**Large ribosomal subunit protein eL34 (RPL34), Sus scrofa [Q29223]**

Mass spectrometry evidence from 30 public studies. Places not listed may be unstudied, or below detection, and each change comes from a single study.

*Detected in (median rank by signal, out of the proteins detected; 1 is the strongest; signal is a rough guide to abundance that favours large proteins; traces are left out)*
• muscle satellite cells; #88 of 2700 (1 study)
• pancreatic ductal organoids; #340 of 8300 (1 study)
• lung; #350 of 6100 (1 study)
• monocyte-derived macrophages; #67 of 170 (1 study)
• monocyte-derived macrophages (Sus scrofa with Suid alphaherpesvirus 1); #80 of 200 (1 study)
• WSL cells; #340 of 3300 (2 studies, 260 to 420)
• monocyte-derived macrophages (Sus scrofa with African swine fever virus); #110 of 270 (1 study)
• articular cartilage; #160 of 520 (1 study)
• longissimus dorsi muscle; #750 of 5100 (1 study)
• pancreas; #870 of 6500 (2 studies, 56 to 1700)
• IPEC-J2 cells (Sus scrofa with Salmonella enterica); #490 of 2100 (1 study)
• right atrium; #1000 of 5200 (1 study)
• peripheral blood mononuclear cells; #760 of 2800 (1 study)
• left atrium; #1000 of 5200 (1 study)
• IPEC-J2 cells; #680 of 2000 (1 study)
• right ventricle; #1100 of 5000 (1 study)
• left ventricle; #1100 of 5000 (1 study)
• stomach pylorus; #860 of 3000 (1 study)
• small intestine submucosa; #560 of 1300 (1 study)
• jejunum; #570 of 1300 (1 study)
• jejunum (Sus scrofa domesticus with Porcine epidemic diarrhea virus); #560 of 1300 (1 study)
• oocytes; #660 of 1700 (1 study)
• liver; #1000 of 3700 (2 studies, 930 to 1200)
• cecum; #1000 of 3500 (1 study)
• jejunum; #1000 of 3500 (1 study)
• distal colon; #1000 of 3200 (1 study)
• anterior pituitary cells; #1600 of 6400 (1 study)
• heart left ventricle; #1200 of 3500 (1 study)
• proximal colon; #1200 of 3500 (1 study)
• lung; #1100 of 2800 (2 studies, 79 to 2200)
• skeletal muscle; #1300 of 2600 (2 studies, 980 to 1600)
• vocal fold; #1000 of 1600 (1 study)
• kidney; #1600 of 3300 (1 study)
• ileum; #1600 of 3300 (1 study)
• caudate nucleus; #2100 of 5100 (1 study)
• granulosa cells; #1900 of 3700 (2 studies, 1700 to 2000)
• stomach fundus; #1600 of 2400 (1 study)
• duodenum; #2000 of 3500 (1 study)
• cerebral cortex; #2200 of 4600 (1 study)
• endometrium; #3000 of 5100 (1 study)